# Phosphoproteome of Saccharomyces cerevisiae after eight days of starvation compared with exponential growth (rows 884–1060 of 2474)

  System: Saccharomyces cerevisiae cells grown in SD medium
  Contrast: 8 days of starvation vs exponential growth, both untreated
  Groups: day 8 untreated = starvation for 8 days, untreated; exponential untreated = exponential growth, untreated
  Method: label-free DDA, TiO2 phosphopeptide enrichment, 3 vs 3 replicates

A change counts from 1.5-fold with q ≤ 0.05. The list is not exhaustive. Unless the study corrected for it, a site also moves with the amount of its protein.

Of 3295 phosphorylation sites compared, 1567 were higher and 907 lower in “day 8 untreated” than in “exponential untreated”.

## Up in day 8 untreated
symbol,residue,protein id,fold change,same direction in
CRN1,S485,Q06440,6.8x,3/3
WHI3,S36,P34761,6.8x,3/3
AIM3,S868,P38266,6.7x,3/3
NOT3,S344,P06102,6.7x,2/2
IMH1,S854,Q06704,6.7x,3/3
GCS1,S168,P35197,6.7x,3/3
YIL055C,S559,P40523,6.7x,3/3
PDR16,S349,P53860,6.6x,3/3
RPD3,S408,P32561,6.6x,3/3
RRP5,S20,Q05022,6.6x,3/3
RBL2,S94,P48606,6.6x,3/3
CDC24,S803,P11433,6.6x,3/3
IES5,T124,P40060,6.5x,3/3
ATG20,S363,Q07528,6.5x,3/3
HBT1,S824,Q07653,6.4x,3/3
TAF7,S325,Q05021,6.4x,3/3
ESC1,S532,Q03661,6.4x,3/3
FOL2,S23,P51601,6.3x,2/2
GLO3,S282,P38682,6.3x,3/3
NGR1,S524,P32831,6.3x,3/3
VTC2,S616,P43585,6.2x,3/3
GAT1,T369,P43574,6.2x,3/3
RPL7A,T8,P05737,6.2x,3/3
MAM3,T519,Q12296,6.2x,3/3
MRH1,S299,Q12117,6.2x,3/3
MYO5,S777,Q04439,6.1x,3/3
HRK1,S141,Q08732,6.1x,3/3
SWA2,S264,Q06677,6.1x,3/3
UBP1,S755,P25037,6.1x,3/3
HYP2,S74,P23301,6.1x,3/3
RPS31,S57,P05759,6.1x,3/3
EIS1,S780,Q05050,6.1x,3/3
ABP1,T165,P15891,6.1x,3/3
IVY1,S59,Q04934,6.1x,3/3
THO1,S22,P40040,6.1x,3/3
NMD5,S78,P46970,6x,2/2
CAB3,S233,P36076,6x,3/3
IGD1,S95,P43598,6x,3/3
CDC33,S30,P07260,5.9x,2/2
NNK1,S65,P36003,5.9x,3/3
SIP1,S82,P32578,5.9x,3/3
KKQ8,S19,P36004,5.8x,3/3
SOD1,S39,P00445,5.8x,3/3
CMK1,S418,P27466,5.8x,3/3
SIP2,S136,P34164,5.8x,3/3
MSC6,S183 and/or S184,Q08818,5.7x,3/3
DUS3,T237,Q06053,5.7x,3/3
CYS3,S40,P31373,5.7x,3/3
SEG1,S702,Q04279,5.7x,2/2
RCN2,S187,Q12044,5.6x,3/3
DPB3,S188,P27344,5.6x,3/3
RTN2,S278,Q12443,5.6x,3/3
AIM3,T861,P38266,5.6x,3/3
VID30,S248,P53076,5.5x,3/3
CTR1,S369,P49573,5.5x,3/3
SET3,T682,P36124,5.5x,3/3
AVL9,S560,Q12500,5.5x,3/3
CYS4,S350,P32582,5.5x,3/3
GPB1,T700,Q08886,5.4x,3/3

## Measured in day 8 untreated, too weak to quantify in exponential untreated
gene,residue,accession,replicates detected
APL5,S929,Q08951,3/3
UPF3,S321,P48412,3/3
CDC19,T184,P00549,3/3
YIL077C,S230,P40508,3/3
HSP12,S14,P22943,3/3
CDC19,S70,P00549,3/3
HMO1,S153,Q03973,3/3
PKC1,T747,P24583,3/3
STF2,S28,P16965,3/3
BOP3,S323,P53958,3/3
MET2,S274,P08465,3/3
SEA4,S136,P38164,3/3
MTC5,S417,Q03897,3/3
RIM15,S1766,P43565,3/3
PTK2,T727,P47116,3/3
INP52,T1032,P50942,3/3
SSE1,S32,P32589,3/3
HOS4,T37,P40480,3/3
ZRG8,S275,P40021,3/3
IRA2,S870 and/or S871,P19158,3/3
EIS1,S72,Q05050,3/3
AKL1,T857,P38080,3/3
NEO1,S80 and/or S81,P40527,3/3
PFK26,S652,P40433,3/3
PFK26,S170,P40433,3/3
RSA3,S2,Q05942,3/3
EIS1,S744,Q05050,3/3
SRP101,S238,P32916,3/3
ENT1,S18,Q12518,3/3
MRP8,T181,P35719,3/3
PPZ2,S334,P33329,3/3
HSP30,T291,P25619,3/3
PFK26,S43,P40433,3/3
TCD1,S339,P38756,3/3
UIP4,S189,Q08926,3/3
IML2,S265,P47031,3/3
CTR9,S907,P89105,3/3
AIM21,S627,P40563,3/3
SWA2,S311,Q06677,3/3
SWA2,S312,Q06677,3/3
FRT2,S62,P39734,3/3
VID30,S450,P53076,3/3
CST6,T92,P40535,3/3
RSC1,S655,P53236,3/3
NTH2,S112,P35172,3/3
SIP2,S76,P34164,3/3
ATG9,S819,Q12142,3/3
SET5,S458,P38890,3/3
SLX8,S50,P40072,3/3
YGR054W,S473,P53235,3/3
AIM3,S482,P38266,3/3
OSH2,T720,Q12451,3/3
UGP1,S79,P32861,3/3
RIM8,S509,P53179,3/3
PPZ1,S283 and/or S286,P26570,3/3
AIM21,T40,P40563,3/3
CTR9,S977,P89105,3/3
SRP68,T576,P38687,3/3
ENP2,S569,P48234,3/3

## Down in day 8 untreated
gene,residue,protein id,fold change,same direction in
FLC3,S687,P53121,6.3x,3/3
JSN1,S160,P47135,6.1x,3/3
IES1,T567,P43579,6.1x,2/2
PHO91,S295,P27514,6.1x,3/3
MLF3,S322,P32047,6.1x,3/3
ECM25,S436,P32525,6.1x,3/3
ENB1,T17,Q08299,6x,3/3
BOI1,S359,P38041,6x,3/3
FHL1,S44,P39521,6x,3/3
SPA2,S605,P23201,6x,2/2
SHS1,S447,Q07657,6x,3/3
NHA1,S479 and/or S481,Q99271,5.9x,3/3
STE20,S585,Q03497,5.9x,3/3
EDE1,S248,P34216,5.9x,2/2
DBP2,S90,P24783,5.9x,2/2
RGA2,S763,Q06407,5.9x,3/3
PAL1,S114,Q05518,5.8x,2/2
TY1B-H,T1044,O13535,5.8x,2/2
KIN1,S593,P13185,5.8x,2/2
CAF120,S503,P53836,5.8x,3/3
SAC7,S491,P17121,5.8x,3/3
HAA1,S231,Q12753,5.8x,3/3
MOB1,T85,P40484,5.7x,2/2
NOP12,S184,Q08208,5.7x,3/3
ZRG17,S496,P53735,5.7x,2/2
YND1,S579,P40009,5.7x,3/3
YLR257W,S129,Q06146,5.7x,2/2
MDS3,S919,P53094,5.7x,3/3
PAR32,S47,Q12515,5.7x,3/3
YEL043W,T154,P32618,5.7x,3/3
AKL1,S1072,P38080,5.6x,3/3
GPH1,S19,P06738,5.6x,3/3
RSC30,S135,P38781,5.6x,2/2
SOK2,S771,P53438,5.6x,3/3
BOI2,S723,P39969,5.6x,3/3
NOP16,S176,P40007,5.6x,2/2
BRE5,S340,P53741,5.5x,2/2
SHS1,S548,Q07657,5.5x,3/3
INN1,S376,P53901,5.5x,3/3
TY1B-PL,T1006,Q12414,5.5x,3/3
KIN2,S24,P13186,5.4x,3/3
ZEO1,S25,Q08245,5.4x,3/3
PDR12,S52,Q02785,5.4x,3/3
TVP18,T153,Q04767,5.4x,3/3
MLF3,S320,P32047,5.3x,3/3
SEC16,S681,P48415,5.3x,2/2
BRE5,S187,P53741,5.3x,3/3
HAL5,S277,P38970,5.3x,3/3
PBS2,S248,P08018,5.2x,3/3
TPS3,S193,P38426,5.2x,3/3
SPA2,S585,P23201,5.2x,3/3
DAM1,S257,P53267,5.2x,2/2
LTE1,S689,P07866,5.2x,2/2
LAM5,S113,P43560,5.2x,3/3
ENT4,S182,Q07872,5.1x,3/3
SRC1,S79,Q03707,5.1x,3/3
NUP100,S783,Q02629,5.1x,3/3
TPO4,T608,Q12256,5.1x,3/3
TY1B-PL,S1005,Q12414,5.1x,3/3